# Methanococcus maripaludis Uridylate kinase (pyrH) [Q6M086]

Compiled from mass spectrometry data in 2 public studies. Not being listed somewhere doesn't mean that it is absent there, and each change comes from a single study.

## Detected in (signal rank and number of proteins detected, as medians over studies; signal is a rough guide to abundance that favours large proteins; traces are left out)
  cultured cells  rank 330 of 1200 (2 studies, 190 to 470)
  cultured cells (Methanococcus maripaludis with Desulfovibrio vulgaris)  rank 1200 of 3000 (1 study)

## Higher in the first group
  HR2 coculture sample 300 vs ancestral coculture, in syntrophic coculture of Methanococcus maripaludis and Desulfovibrio vulgaris: 1.8x (n=5)
  HR2 coculture sample 1000 vs ancestral coculture, in syntrophic coculture of Methanococcus maripaludis and Desulfovibrio vulgaris: 1.6x (n=5)